**late endosomal/lysosomal adaptor, MAPK and MTOR activator 5 (LAMTOR5), Equus caballus**

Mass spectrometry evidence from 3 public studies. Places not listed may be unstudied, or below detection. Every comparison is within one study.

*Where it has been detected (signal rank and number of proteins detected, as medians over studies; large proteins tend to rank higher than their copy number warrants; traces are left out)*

right atrium — no. 1500 of 3900 (2 studies, 1000 to 1900)
left ventricle — no. 1600 of 3600 (2 studies, 900 to 2200)
left atrium — no. 1700 of 3100 (3 studies, 1000 to 2000)
right ventricle — no. 2200 of 4600 (1 study)